Title: Blos2 – Biogenesis of lysosome-related organelles complex 1 subunit 2, Drosophila melanogaster [Q9VTE0]

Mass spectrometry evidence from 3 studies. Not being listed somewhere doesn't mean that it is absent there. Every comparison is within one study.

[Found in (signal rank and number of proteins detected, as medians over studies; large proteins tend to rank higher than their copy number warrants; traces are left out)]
• prepupa: rank 4000 of 6900 (1 study)

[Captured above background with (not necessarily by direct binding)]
• FLAG-HA-dSetDB1 pull-down vs control pull-down — anti-FLAG pull-downs from nuclear extracts of Drosophila melanogaster early embryos — quantified only in dSetDB1 wild-type (n=3)
• catalytic-dead FLAG-HA-dSetDB1 pull-down vs control pull-down — anti-FLAG pull-downs from nuclear extracts of Drosophila melanogaster early embryos — quantified only in dSetDB1 catalytic dead (n=3)
• active TurboID-Rab2 Q65L vs inactive TurboID-Rab2 S20N — streptavidin pull-downs of biotinylated proteins from flies with pan-neuronal expression of TurboID-Rab2 — quantified only in Rab2 Q65L active (n=4)